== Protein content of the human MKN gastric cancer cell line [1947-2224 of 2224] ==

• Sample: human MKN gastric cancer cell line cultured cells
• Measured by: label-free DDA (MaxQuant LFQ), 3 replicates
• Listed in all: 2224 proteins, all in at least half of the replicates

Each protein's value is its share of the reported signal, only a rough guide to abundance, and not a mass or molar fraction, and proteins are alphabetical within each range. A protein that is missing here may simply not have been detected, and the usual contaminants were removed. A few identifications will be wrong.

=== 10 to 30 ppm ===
{"gene": "ACSM3", "accession": "Q53FZ2", "protein": "Acyl-coenzyme A synthetase ACSM3, mitochondrial"}
{"gene": "ACSS2", "accession": "Q9NR19", "protein": "Acetyl-coenzyme A synthetase, cytoplasmic"}
{"gene": "ADD3", "accession": "Q9UEY8", "protein": "Gamma-adducin"}
{"gene": "ADPRS", "accession": "Q9NX46", "protein": "ADP-ribosylhydrolase ARH3"}
{"gene": "ADRM1", "accession": "Q16186", "protein": "Proteasomal ubiquitin receptor ADRM1"}
{"gene": "AKAP8", "accession": "O43823", "protein": "A-kinase anchor protein 8"}
{"gene": "ALG5", "accession": "Q9Y673", "protein": "Dolichyl-phosphate beta-glucosyltransferase"}
{"gene": "ANAPC7", "accession": "Q9UJX3", "protein": "Anaphase-promoting complex subunit 7"}
{"gene": "ANKFY1", "accession": "Q9P2R3", "protein": "Rabankyrin-5"}
{"gene": "ANPEP", "accession": "P15144", "protein": "Aminopeptidase N"}
{"gene": "APPL1", "accession": "Q9UKG1", "protein": "DCC-interacting protein 13-alpha"}
{"gene": "ARF5", "accession": "P84085", "protein": "ADP-ribosylation factor 5"}
{"gene": "ARFGAP2", "accession": "Q8N6H7", "protein": "ADP-ribosylation factor GTPase-activating protein 2"}
{"gene": "ARL1", "accession": "P40616", "protein": "ADP-ribosylation factor-like protein 1"}
{"gene": "ARSL", "accession": "P51690", "protein": "Arylsulfatase L"}
{"gene": "ASS1", "accession": "P00966", "protein": "Argininosuccinate synthase"}
{"gene": "ATG3", "accession": "Q9NT62", "protein": "Ubiquitin-like-conjugating enzyme ATG3"}
{"gene": "ATP5PF", "accession": "P18859", "protein": "ATP synthase peripheral stalk subunit F6, mitochondrial"}
{"gene": "ATP6AP1", "accession": "Q15904", "protein": "V-type proton ATPase subunit S1"}
{"gene": "ATP6V1C1", "accession": "P21283", "protein": "V-type proton ATPase subunit C 1"}
{"gene": "AVL9", "accession": "Q8NBF6", "protein": "Late secretory pathway protein AVL9 homolog"}
{"gene": "BAIAP2", "accession": "Q9UQB8", "protein": "BAR/IMD domain-containing adapter protein 2"}
{"gene": "BMS1", "accession": "Q14692", "protein": "Ribosome biogenesis protein BMS1 homolog"}
{"gene": "BUD23", "accession": "O43709", "protein": "18S rRNA (guanine-N(7))-methyltransferase"}
{"gene": "BYSL", "accession": "Q13895", "protein": "Bystin"}
{"gene": "C8orf33", "accession": "Q9H7E9", "protein": "UPF0488 protein C8orf33"}
{"gene": "CANT1", "accession": "Q8WVQ1", "protein": "Soluble calcium-activated nucleotidase 1"}
{"gene": "CASP3", "accession": "P42574", "protein": "Caspase-3"}
{"gene": "CBX5", "accession": "P45973", "protein": "Chromobox protein homolog 5"}
{"gene": "CCDC137", "accession": "Q6PK04", "protein": "Coiled-coil domain-containing protein 137"}
{"gene": "CCNB1", "accession": "P14635", "protein": "G2/mitotic-specific cyclin-B1"}
{"gene": "CD151", "accession": "P48509", "protein": "CD151 antigen"}
{"gene": "CDC42SE2", "accession": "Q9NRR3", "protein": "CDC42 small effector protein 2"}
{"gene": "CDC73", "accession": "Q6P1J9", "protein": "Parafibromin"}
{"gene": "CDK9", "accession": "P50750", "protein": "Cyclin-dependent kinase 9"}
{"gene": "CFL2", "accession": "Q9Y281", "protein": "Cofilin-2"}
{"gene": "CHERP", "accession": "Q8IWX8", "protein": "Calcium homeostasis endoplasmic reticulum protein"}
{"gene": "CHMP5", "accession": "Q9NZZ3", "protein": "Charged multivesicular body protein 5"}
{"gene": "CKB", "accession": "P12277", "protein": "Creatine kinase B-type"}
{"gene": "CLPP", "accession": "Q16740", "protein": "ATP-dependent Clp protease proteolytic subunit, mitochondrial"}
{"gene": "CNOT9", "accession": "Q92600", "protein": "CCR4-NOT transcription complex subunit 9"}
{"gene": "COG3", "accession": "Q96JB2", "protein": "Conserved oligomeric Golgi complex subunit 3"}
{"gene": "COL6A3", "accession": "P12111", "protein": "Collagen alpha-3(VI) chain"}
{"gene": "CORO7", "accession": "P57737", "protein": "Coronin-7"}
{"gene": "CPPED1", "accession": "Q9BRF8", "protein": "Serine/threonine-protein phosphatase CPPED1"}
{"gene": "CSK", "accession": "P41240", "protein": "Tyrosine-protein kinase CSK"}
{"gene": "CUL1", "accession": "Q13616", "protein": "Cullin-1"}
{"gene": "CWC27", "accession": "Q6UX04", "protein": "Spliceosome-associated protein CWC27 homolog"}
{"gene": "DCTN4", "accession": "Q9UJW0", "protein": "Dynactin subunit 4"}
{"gene": "DCXR", "accession": "Q7Z4W1", "protein": "L-xylulose reductase"}
{"gene": "DDX24", "accession": "Q9GZR7", "protein": "ATP-dependent RNA helicase DDX24"}
{"gene": "DERL1", "accession": "Q9BUN8", "protein": "Derlin-1"}
{"gene": "DHPS", "accession": "P49366", "protein": "Deoxyhypusine synthase"}
{"gene": "DHRS7B", "accession": "Q6IAN0", "protein": "Dehydrogenase/reductase SDR family member 7B"}
{"gene": "DHX29", "accession": "Q7Z478", "protein": "ATP-dependent RNA helicase DHX29"}
{"gene": "DHX30", "accession": "Q7L2E3", "protein": "ATP-dependent RNA helicase DHX30"}
{"gene": "DHX36", "accession": "Q9H2U1", "protein": "ATP-dependent DNA/RNA helicase DHX36"}
{"gene": "DNAJC17", "accession": "Q9NVM6", "protein": "DnaJ homolog subfamily C member 17"}
{"gene": "DPP9", "accession": "Q86TI2", "protein": "Dipeptidyl peptidase 9"}
{"gene": "DPY19L1", "accession": "Q2PZI1", "protein": "Protein C-mannosyl-transferase DPY19L1"}
{"gene": "DPY30", "accession": "Q9C005", "protein": "Protein dpy-30 homolog"}
{"gene": "ECI1", "accession": "P42126", "protein": "Enoyl-CoA delta isomerase 1, mitochondrial"}
{"gene": "ECSIT", "accession": "Q9BQ95", "protein": "Evolutionarily conserved signaling intermediate in Toll pathway, mitochondrial"}
{"gene": "EGFR", "accession": "P00533", "protein": "Epidermal growth factor receptor"}
{"gene": "EPS8L2", "accession": "Q9H6S3", "protein": "Epidermal growth factor receptor kinase substrate 8-like protein 2"}
{"gene": "EXOC2", "accession": "Q96KP1", "protein": "Exocyst complex component 2"}
{"gene": "EXOSC3", "accession": "Q9NQT5", "protein": "Exosome complex component RRP40"}
{"gene": "EXOSC9", "accession": "Q06265", "protein": "Exosome complex component RRP45"}
{"gene": "FADS2", "accession": "O95864", "protein": "Acyl-CoA 6-desaturase"}
{"gene": "FAM83H", "accession": "Q6ZRV2", "protein": "Protein FAM83H"}
{"gene": "FAM91A1", "accession": "Q658Y4", "protein": "Protein FAM91A1"}
{"gene": "FKBP5", "accession": "Q13451", "protein": "Peptidyl-prolyl cis-trans isomerase FKBP5"}
{"gene": "FKBP9", "accession": "O95302", "protein": "Peptidyl-prolyl cis-trans isomerase FKBP9"}
{"gene": "FNDC3A", "accession": "Q9Y2H6", "protein": "Fibronectin type-III domain-containing protein 3A"}
{"gene": "FRG1", "accession": "Q14331", "protein": "Protein FRG1"}
{"gene": "GAA", "accession": "P10253", "protein": "Lysosomal alpha-glucosidase"}
{"gene": "GALNT3", "accession": "Q14435", "protein": "Polypeptide N-acetylgalactosaminyltransferase 3"}
{"gene": "GAPVD1", "accession": "Q14C86", "protein": "GTPase-activating protein and VPS9 domain-containing protein 1"}
{"gene": "GCDH", "accession": "Q92947", "protein": "Glutaryl-CoA dehydrogenase, mitochondrial"}
{"gene": "GGACT", "accession": "Q9BVM4", "protein": "Gamma-glutamylaminecyclotransferase"}
{"gene": "GIT1/GIT2", "accession": "Q9Y2X7", "protein": "ARF GTPase-activating protein GIT1"}
{"gene": "GMPPA", "accession": "Q96IJ6", "protein": "Mannose-1-phosphate guanylyltransferase regulatory subunit alpha"}
{"gene": "GNL1", "accession": "P36915", "protein": "Guanine nucleotide-binding protein-like 1"}
{"gene": "GNS", "accession": "P15586", "protein": "N-acetylglucosamine-6-sulfatase"}
{"gene": "GPKOW", "accession": "Q92917", "protein": "G-patch domain and KOW motifs-containing protein"}
{"gene": "GRWD1", "accession": "Q9BQ67", "protein": "Glutamate-rich WD repeat-containing protein 1"}
{"gene": "GTF3C4", "accession": "Q9UKN8", "protein": "General transcription factor 3C polypeptide 4"}
{"gene": "GTPBP10", "accession": "A4D1E9", "protein": "GTP-binding protein 10"}
{"gene": "GYG1", "accession": "P46976", "protein": "Glycogenin-1"}
{"gene": "H2AC6/H2AC25/H2AC4", "accession": "Q93077", "protein": "Histone H2A type 1-C"}
{"gene": "HDAC2", "accession": "Q92769", "protein": "Histone deacetylase 2"}
{"gene": "HDDC3", "accession": "Q8N4P3", "protein": "Guanosine-3',5'-bis(diphosphate) 3'-pyrophosphohydrolase MESH1"}
{"gene": "HDHD3", "accession": "Q9BSH5", "protein": "Haloacid dehalogenase-like hydrolase domain-containing protein 3"}
{"gene": "HEBP2", "accession": "Q9Y5Z4", "protein": "Heme-binding protein 2"}
{"gene": "HSD17B2", "accession": "P37059", "protein": "17-beta-hydroxysteroid dehydrogenase type 2"}
{"gene": "IFI35", "accession": "P80217", "protein": "Interferon-induced 35 kDa protein"}
{"gene": "IMP3", "accession": "Q9NV31", "protein": "U3 small nucleolar ribonucleoprotein protein IMP3"}
{"gene": "INTS14", "accession": "Q96SY0", "protein": "Integrator complex subunit 14"}
{"gene": "IQGAP3", "accession": "Q86VI3", "protein": "Ras GTPase-activating-like protein IQGAP3"}
{"gene": "ITPK1", "accession": "Q13572", "protein": "Inositol-tetrakisphosphate 1-kinase"}
{"gene": "IWS1", "accession": "Q96ST2", "protein": "Protein IWS1 homolog"}
{"gene": "JMJD6", "accession": "Q6NYC1", "protein": "Bifunctional arginine demethylase and lysyl-hydroxylase JMJD6"}
{"gene": "KCMF1", "accession": "Q9P0J7", "protein": "E3 ubiquitin-protein ligase KCMF1"}
{"gene": "KDSR", "accession": "Q06136", "protein": "3-ketodihydrosphingosine reductase"}
{"gene": "KIAA1217", "accession": "Q5T5P2", "protein": "Sickle tail protein homolog"}
{"gene": "L2HGDH", "accession": "Q9H9P8", "protein": "L-2-hydroxyglutarate dehydrogenase, mitochondrial"}
{"gene": "LAMTOR3", "accession": "Q9UHA4", "protein": "Ragulator complex protein LAMTOR3"}
{"gene": "LARP4", "accession": "Q71RC2", "protein": "La-related protein 4"}
{"gene": "LARP7", "accession": "Q4G0J3", "protein": "La-related protein 7"}
{"gene": "LPCAT3", "accession": "Q6P1A2", "protein": "Lysophospholipid acyltransferase 5"}
{"gene": "LRRC1", "accession": "Q9BTT6", "protein": "Leucine-rich repeat-containing protein 1"}
{"gene": "LRRC40", "accession": "Q9H9A6", "protein": "Leucine-rich repeat-containing protein 40"}
{"gene": "LSM12", "accession": "Q3MHD2", "protein": "Protein LSM12"}
{"gene": "LSM4", "accession": "Q9Y4Z0", "protein": "U6 snRNA-associated Sm-like protein LSm4"}
{"gene": "LYPLAL1", "accession": "Q5VWZ2", "protein": "Lysophospholipase-like protein 1"}
{"gene": "MAD2L1", "accession": "Q13257", "protein": "Mitotic spindle assembly checkpoint protein MAD2A"}
{"gene": "MAGT1", "accession": "Q9H0U3", "protein": "Dolichyl-diphosphooligosaccharide--protein glycosyltransferase subunit MAGT1"}
{"gene": "MAPK3", "accession": "P27361", "protein": "Mitogen-activated protein kinase 3"}
{"gene": "MARK2", "accession": "Q7KZI7", "protein": "Serine/threonine-protein kinase MARK2"}
{"gene": "MBOAT7", "accession": "Q96N66", "protein": "Membrane-bound acylglycerophosphatidylinositol O-acyltransferase MBOAT7"}
{"gene": "MEAK7", "accession": "Q6P9B6", "protein": "MTOR-associated protein MEAK7"}
{"gene": "MEMO1", "accession": "Q9Y316", "protein": "Protein MEMO1"}
{"gene": "MICU1", "accession": "Q9BPX6", "protein": "Calcium uptake protein 1, mitochondrial"}
{"gene": "MIPEP", "accession": "Q99797", "protein": "Mitochondrial intermediate peptidase"}
{"gene": "MOV10", "accession": "Q9HCE1", "protein": "Helicase MOV-10"}
{"gene": "MPHOSPH10", "accession": "O00566", "protein": "U3 small nucleolar ribonucleoprotein protein MPP10"}
{"gene": "MRPL23", "accession": "Q16540", "protein": "Large ribosomal subunit protein uL23m"}
{"gene": "MRPL45", "accession": "Q9BRJ2", "protein": "Large ribosomal subunit protein mL45"}
{"gene": "MRPS11", "accession": "P82912", "protein": "Small ribosomal subunit protein uS11m"}
{"gene": "MRRF", "accession": "Q96E11", "protein": "Ribosome-recycling factor, mitochondrial"}
{"gene": "MSH3", "accession": "P20585", "protein": "DNA mismatch repair protein Msh3"}
{"gene": "MSN", "accession": "P26038", "protein": "Moesin"}
{"gene": "MTCH1", "accession": "Q9NZJ7", "protein": "Mitochondrial carrier homolog 1"}
{"gene": "NAA25", "accession": "Q14CX7", "protein": "N-alpha-acetyltransferase 25, NatB auxiliary subunit"}
{"gene": "NADK2", "accession": "Q4G0N4", "protein": "NAD kinase 2, mitochondrial"}
{"gene": "NAPRT", "accession": "Q6XQN6", "protein": "Nicotinate phosphoribosyltransferase"}
{"gene": "NCOA5", "accession": "Q9HCD5", "protein": "Nuclear receptor coactivator 5"}
{"gene": "NDUFA12", "accession": "Q9UI09", "protein": "NADH dehydrogenase [ubiquinone] 1 alpha subcomplex subunit 12"}
{"gene": "NDUFB5", "accession": "O43674", "protein": "NADH dehydrogenase [ubiquinone] 1 beta subcomplex subunit 5, mitochondrial"}
{"gene": "NDUFV2", "accession": "P19404", "protein": "NADH dehydrogenase [ubiquinone] flavoprotein 2, mitochondrial"}
{"gene": "NELFA", "accession": "Q9H3P2", "protein": "Negative elongation factor A"}
{"gene": "NELFCD", "accession": "Q8IXH7", "protein": "Negative elongation factor C/D"}
{"gene": "NFKB1", "accession": "P19838", "protein": "Nuclear factor NF-kappa-B p105 subunit"}
{"gene": "NKRF", "accession": "O15226", "protein": "NF-kappa-B-repressing factor"}
{"gene": "NLRP2", "accession": "Q9NX02", "protein": "NACHT, LRR and PYD domains-containing protein 2"}
{"gene": "NOC2L", "accession": "Q9Y3T9", "protein": "Nucleolar complex protein 2 homolog"}
{"gene": "NOP16", "accession": "Q9Y3C1", "protein": "Nucleolar protein 16"}
{"gene": "NSUN5", "accession": "Q96P11", "protein": "28S rRNA (cytosine-C(5))-methyltransferase"}
{"gene": "NT5DC2", "accession": "Q9H857", "protein": "5'-nucleotidase domain-containing protein 2"}
{"gene": "NUDT19", "accession": "A8MXV4", "protein": "Acyl-coenzyme A diphosphatase NUDT19"}
{"gene": "NUP43", "accession": "Q8NFH3", "protein": "Nucleoporin Nup43"}
{"gene": "ODR4", "accession": "Q5SWX8", "protein": "Protein odr-4 homolog"}
{"gene": "OGT", "accession": "O15294", "protein": "UDP-N-acetylglucosamine--peptide N-acetylglucosaminyltransferase 110 kDa subunit"}
{"gene": "OPLAH", "accession": "O14841", "protein": "5-oxoprolinase"}
{"gene": "PAK4", "accession": "O96013", "protein": "Serine/threonine-protein kinase PAK 4"}
{"gene": "PAPOLA", "accession": "P51003", "protein": "Poly(A) polymerase alpha"}
{"gene": "PAPSS1", "accession": "O43252", "protein": "Bifunctional 3'-phosphoadenosine 5'-phosphosulfate synthase 1"}
{"gene": "PDCL3", "accession": "Q9H2J4", "protein": "Phosducin-like protein 3"}
{"gene": "PFDN5", "accession": "Q99471", "protein": "Prefoldin subunit 5"}
{"gene": "PGM3", "accession": "O95394", "protein": "Phosphoacetylglucosamine mutase"}
{"gene": "PHF3", "accession": "Q92576", "protein": "PHD finger protein 3"}
{"gene": "PIP4K2C", "accession": "Q8TBX8", "protein": "Phosphatidylinositol 5-phosphate 4-kinase type-2 gamma"}
{"gene": "PLEK2", "accession": "Q9NYT0", "protein": "Pleckstrin-2"}
{"gene": "PLEKHA5", "accession": "Q9HAU0", "protein": "Pleckstrin homology domain-containing family A member 5"}
{"gene": "POLR1A", "accession": "O95602", "protein": "DNA-directed RNA polymerase I subunit RPA1"}
{"gene": "POLR1G", "accession": "O15446", "protein": "DNA-directed RNA polymerase I subunit RPA34"}
{"gene": "POLR2C", "accession": "P19387", "protein": "DNA-directed RNA polymerase II subunit RPB3"}
{"gene": "POLR2E", "accession": "P19388", "protein": "DNA-directed RNA polymerases I, II, and III subunit RPABC1"}
{"gene": "POP1", "accession": "Q99575", "protein": "Ribonucleases P/MRP protein subunit POP1"}
{"gene": "PPAN", "accession": "Q9NQ55", "protein": "Suppressor of SWI4 1 homolog"}
{"gene": "PPIG", "accession": "Q13427", "protein": "Peptidyl-prolyl cis-trans isomerase G"}
{"gene": "PPP2R1B", "accession": "P30154", "protein": "Serine/threonine-protein phosphatase 2A 65 kDa regulatory subunit A beta isoform"}
{"gene": "PPP4R3A", "accession": "Q6IN85", "protein": "Serine/threonine-protein phosphatase 4 regulatory subunit 3A"}
{"gene": "PPWD1", "accession": "Q96BP3", "protein": "Peptidylprolyl isomerase domain and WD repeat-containing protein 1"}
{"gene": "PRCC", "accession": "Q92733", "protein": "Proline-rich protein PRCC"}
{"gene": "PREB", "accession": "Q9HCU5", "protein": "Guanine nucleotide-exchange factor SEC12"}
{"gene": "PRIM1", "accession": "P49642", "protein": "DNA primase small subunit"}
{"gene": "PRIM2", "accession": "P49643", "protein": "DNA primase large subunit"}
{"gene": "PRKAG1", "accession": "P54619", "protein": "5'-AMP-activated protein kinase subunit gamma-1"}
{"gene": "PRKCI", "accession": "P41743", "protein": "Protein kinase C iota type"}
{"gene": "PRPF38B", "accession": "Q5VTL8", "protein": "Pre-mRNA-splicing factor 38B"}
{"gene": "PRRC1", "accession": "Q96M27", "protein": "Protein PRRC1"}
{"gene": "PUM1", "accession": "Q14671", "protein": "Pumilio homolog 1"}
{"gene": "PUS1", "accession": "Q9Y606", "protein": "Pseudouridylate synthase 1 homolog"}
{"gene": "QTRT2", "accession": "Q9H974", "protein": "Queuine tRNA-ribosyltransferase accessory subunit 2"}
{"gene": "RAB11FIP1/RAB11FIP2", "accession": "Q6WKZ4", "protein": "Rab11 family-interacting protein 1"}
{"gene": "RAP1A", "accession": "P62834", "protein": "Ras-related protein Rap-1A"}
{"gene": "RFC3", "accession": "P40938", "protein": "Replication factor C subunit 3"}
{"gene": "RHOG", "accession": "P84095", "protein": "Rho-related GTP-binding protein RhoG"}
{"gene": "RIOK2", "accession": "Q9BVS4", "protein": "Serine/threonine-protein kinase RIO2"}
{"gene": "RNASEH2A", "accession": "O75792", "protein": "Ribonuclease H2 subunit A"}
{"gene": "RNF20", "accession": "Q5VTR2", "protein": "E3 ubiquitin-protein ligase BRE1A"}
{"gene": "RNF213", "accession": "Q63HN8", "protein": "E3 ubiquitin-protein ligase RNF213"}
{"gene": "RPIA", "accession": "P49247", "protein": "Ribose-5-phosphate isomerase"}
{"gene": "RPP30", "accession": "P78346", "protein": "Ribonuclease P protein subunit p30"}
{"gene": "RPS6KA3", "accession": "P51812", "protein": "Ribosomal protein S6 kinase alpha-3"}
{"gene": "RPS6KB1", "accession": "P23443", "protein": "Ribosomal protein S6 kinase beta-1"}
{"gene": "RRM2", "accession": "P31350", "protein": "Ribonucleoside-diphosphate reductase subunit M2"}
{"gene": "RTF1", "accession": "Q92541", "protein": "RNA polymerase-associated protein RTF1 homolog"}
{"gene": "RUFY1", "accession": "Q96T51", "protein": "RUN and FYVE domain-containing protein 1"}
{"gene": "S100A14", "accession": "Q9HCY8", "protein": "Protein S100-A14"}
{"gene": "SAMHD1", "accession": "Q9Y3Z3", "protein": "Deoxynucleoside triphosphate triphosphohydrolase SAMHD1"}
{"gene": "SAP18", "accession": "O00422", "protein": "Histone deacetylase complex subunit SAP18"}
{"gene": "SCAMP2", "accession": "O15127", "protein": "Secretory carrier-associated membrane protein 2"}
{"gene": "SDF4", "accession": "Q9BRK5", "protein": "45 kDa calcium-binding protein"}
{"gene": "SEC61G", "accession": "P60059", "protein": "Protein transport protein Sec61 subunit gamma"}
{"gene": "SF3B5", "accession": "Q9BWJ5", "protein": "Splicing factor 3B subunit 5"}
{"gene": "SGK2", "accession": "Q9HBY8", "protein": "Serine/threonine-protein kinase Sgk2"}
{"gene": "SGPL1", "accession": "O95470", "protein": "Sphingosine-1-phosphate lyase 1"}
{"gene": "SGTA", "accession": "O43765", "protein": "Small glutamine-rich tetratricopeptide repeat-containing protein alpha"}
{"gene": "SH3BGRL", "accession": "O75368", "protein": "Adapter SH3BGRL"}
{"gene": "SH3GLB1", "accession": "Q9Y371", "protein": "Endophilin-B1"}
{"gene": "SLC12A7", "accession": "Q9Y666", "protein": "Solute carrier family 12 member 7"}
{"gene": "SLC25A22", "accession": "Q9H936", "protein": "Mitochondrial glutamate carrier 1"}
{"gene": "SLC30A7", "accession": "Q8NEW0", "protein": "Zinc transporter 7"}
{"gene": "SLC35B2", "accession": "Q8TB61", "protein": "Adenosine 3'-phospho 5'-phosphosulfate transporter 1"}
{"gene": "SMARCA4", "accession": "P51532", "protein": "SWI/SNF-related matrix-associated actin-dependent regulator of chromatin subfamily A member 4"}
{"gene": "SMARCD2", "accession": "Q92925", "protein": "SWI/SNF-related matrix-associated actin-dependent regulator of chromatin subfamily D member 2"}
{"gene": "SMPDL3B", "accession": "Q92485", "protein": "Acid sphingomyelinase-like phosphodiesterase 3b"}
{"gene": "SNX3", "accession": "O60493", "protein": "Sorting nexin-3"}
{"gene": "SPAG9", "accession": "O60271", "protein": "C-Jun-amino-terminal kinase-interacting protein 4"}
{"gene": "SRSF5", "accession": "Q13243", "protein": "Serine/arginine-rich splicing factor 5"}
{"gene": "SSH3", "accession": "Q8TE77", "protein": "Protein phosphatase Slingshot homolog 3"}
{"gene": "STAMBP", "accession": "O95630", "protein": "STAM-binding protein"}
{"gene": "STRBP", "accession": "Q96SI9", "protein": "Spermatid perinuclear RNA-binding protein"}
{"gene": "SULT2B1", "accession": "O00204", "protein": "Sulfotransferase 2B1"}
{"gene": "SUN2", "accession": "Q9UH99", "protein": "SUN domain-containing protein 2"}
{"gene": "TAP1", "accession": "Q03518", "protein": "Antigen peptide transporter 1"}
{"gene": "TEX10", "accession": "Q9NXF1", "protein": "Testis-expressed protein 10"}
{"gene": "TIMM13", "accession": "Q9Y5L4", "protein": "Mitochondrial import inner membrane translocase subunit Tim13"}
{"gene": "TMX2", "accession": "Q9Y320", "protein": "Thioredoxin-related transmembrane protein 2"}
{"gene": "TNFAIP8", "accession": "O95379", "protein": "Tumor necrosis factor alpha-induced protein 8"}
{"gene": "TNPO2", "accession": "O14787", "protein": "Transportin-2"}
{"gene": "TPX2", "accession": "Q9ULW0", "protein": "Targeting protein for Xklp2"}
{"gene": "TRIM16/TRIM16L", "accession": "O95361", "protein": "Tripartite motif-containing protein 16"}
{"gene": "TRIO", "accession": "O75962", "protein": "Triple functional domain protein"}
{"gene": "TUBGCP2", "accession": "Q9BSJ2", "protein": "Gamma-tubulin complex component 2"}
{"gene": "UBR5", "accession": "O95071", "protein": "E3 ubiquitin-protein ligase UBR5"}
{"gene": "UFSP2", "accession": "Q9NUQ7", "protein": "Ufm1-specific protease 2"}
{"gene": "UQCRQ", "accession": "O14949", "protein": "Cytochrome b-c1 complex subunit 8"}
{"gene": "UROD", "accession": "P06132", "protein": "Uroporphyrinogen decarboxylase"}
{"gene": "UTP15", "accession": "Q8TED0", "protein": "U3 small nucleolar RNA-associated protein 15 homolog"}
{"gene": "VAC14", "accession": "Q08AM6", "protein": "Protein VAC14 homolog"}
{"gene": "WASHC2C", "accession": "Q9Y4E1", "protein": "WASH complex subunit 2C"}
{"gene": "WDR11", "accession": "Q9BZH6", "protein": "WD repeat-containing protein 11"}
{"gene": "WDR18", "accession": "Q9BV38", "protein": "WD repeat-containing protein 18"}
{"gene": "XAB2", "accession": "Q9HCS7", "protein": "Pre-mRNA-splicing factor SYF1"}
{"gene": "YIPF3", "accession": "Q9GZM5", "protein": "Protein YIPF3"}
{"gene": "YME1L1", "accession": "Q96TA2", "protein": "ATP-dependent zinc metalloprotease YME1L1"}
{"gene": "YTHDC2", "accession": "Q9H6S0", "protein": "3'-5' RNA helicase YTHDC2"}
{"gene": "YTHDF1", "accession": "Q9BYJ9", "protein": "YTH domain-containing family protein 1"}
{"gene": "ZYX", "accession": "Q15942", "protein": "Zyxin"}

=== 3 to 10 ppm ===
{"gene_name": "AAR2", "accession": "Q9Y312", "description": "Protein AAR2 homolog"}
{"gene_name": "ADGRE5", "accession": "P48960", "description": "Adhesion G protein-coupled receptor E5"}
{"gene_name": "ANKMY2", "accession": "Q8IV38", "description": "Ankyrin repeat and MYND domain-containing protein 2"}
{"gene_name": "CAB39", "accession": "Q9Y376", "description": "Calcium-binding protein 39"}
{"gene_name": "CMAS", "accession": "Q8NFW8", "description": "N-acylneuraminate cytidylyltransferase"}
{"gene_name": "CRNKL1", "accession": "Q9BZJ0", "description": "Crooked neck-like protein 1"}
{"gene_name": "DCP1A", "accession": "Q9NPI6", "description": "mRNA-decapping enzyme 1A"}
{"gene_name": "DERL2", "accession": "Q9GZP9", "description": "Derlin-2"}
{"gene_name": "ERC1", "accession": "Q8IUD2", "description": "ELKS/Rab6-interacting/CAST family member 1"}
{"gene_name": "FTO", "accession": "Q9C0B1", "description": "Alpha-ketoglutarate-dependent dioxygenase FTO"}
{"gene_name": "GPATCH4", "accession": "Q5T3I0", "description": "G patch domain-containing protein 4"}
{"gene_name": "ITCH", "accession": "Q96J02", "description": "E3 ubiquitin-protein ligase Itchy homolog"}
{"gene_name": "KIF4A", "accession": "O95239", "description": "Chromosome-associated kinesin KIF4A"}
{"gene_name": "MAPK13", "accession": "O15264", "description": "Mitogen-activated protein kinase 13"}
{"gene_name": "MPDU1", "accession": "O75352", "description": "Mannose-P-dolichol utilization defect 1 protein"}
{"gene_name": "MVK", "accession": "Q03426", "description": "Mevalonate kinase"}
{"gene_name": "NOP14", "accession": "P78316", "description": "Nucleolar protein 14"}
{"gene_name": "NUB1", "accession": "Q9Y5A7", "description": "NEDD8 ultimate buster 1"}
{"gene_name": "POLD1", "accession": "P28340", "description": "DNA polymerase delta catalytic subunit"}
{"gene_name": "RTCA", "accession": "O00442", "description": "RNA 3'-terminal phosphate cyclase"}
{"gene_name": "SARS2", "accession": "Q9NP81", "description": "Serine--tRNA ligase, mitochondrial"}
{"gene_name": "SLC29A1", "accession": "Q99808", "description": "Equilibrative nucleoside transporter 1"}
{"gene_name": "SURF1", "accession": "Q15526", "description": "Surfeit locus protein 1"}
{"gene_name": "UTP14A", "accession": "Q9BVJ6", "description": "U3 small nucleolar RNA-associated protein 14 homolog A"}
{"gene_name": "VPS25", "accession": "Q9BRG1", "description": "Vacuolar protein-sorting-associated protein 25"}
{"gene_name": "ZBTB7A", "accession": "O95365", "description": "Zinc finger and BTB domain-containing protein 7A"}